## SMOC1 (SPARC related modular calcium binding 1), Equus caballus [A0A5F5PLF7]

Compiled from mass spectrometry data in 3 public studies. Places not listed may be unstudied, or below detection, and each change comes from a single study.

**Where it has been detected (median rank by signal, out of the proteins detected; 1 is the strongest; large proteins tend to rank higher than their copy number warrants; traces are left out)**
deep digital flexor tendon — #1100 of 3900 (1 study)
common digital extensor tendon — #1500 of 3800 (1 study)
articular cartilage — #1300 of 3000 (1 study)
superficial digital flexor tendon — #1700 of 4600 (1 study)
left atrium — #1700 of 2500 (1 study)

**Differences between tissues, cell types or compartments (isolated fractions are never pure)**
deep digital flexor tendon vs common digital extensor tendon, in Equus caballus: 1.7x higher (n=19)